CHLRE_10g422300v5 (thioredoxin-dependent peroxiredoxin), Chlamydomonas reinhardtii

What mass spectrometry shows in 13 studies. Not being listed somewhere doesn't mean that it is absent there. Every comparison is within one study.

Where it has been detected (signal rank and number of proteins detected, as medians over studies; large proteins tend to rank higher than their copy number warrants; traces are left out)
cultured cells — rank 1000 of 2600 (11 studies, middle half 920 to 1200)

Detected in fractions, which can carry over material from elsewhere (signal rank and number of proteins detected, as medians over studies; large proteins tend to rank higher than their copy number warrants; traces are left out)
culture medium — rank 32 of 450 (1 study)

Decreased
very low CO2 (24 h) vs high CO2, in wild type — Chlamydomonas reinhardtii CC-4349 cells grown photoautotrophically — 1.6-fold (n=6)

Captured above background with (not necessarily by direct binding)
uL5c-HA pull-down vs untagged control, both after 15 min at 40 °C — anti-HA pull-downs of plastid ribosomes (uL5c-HA) from Chlamydomonas reinhardtii CC-1690 cells vs anti-HA pull-downs from Chlamydomonas reinhardtii CC-1690 cells without HA-tagged protein — 6.5-fold (n=3)
uL5c-HA pull-down vs untagged control, both after 180 min at 40 °C — anti-HA pull-downs of plastid ribosomes (uL5c-HA) from Chlamydomonas reinhardtii CC-1690 cells vs anti-HA pull-downs from Chlamydomonas reinhardtii CC-1690 cells without HA-tagged protein — 28-fold (n=3)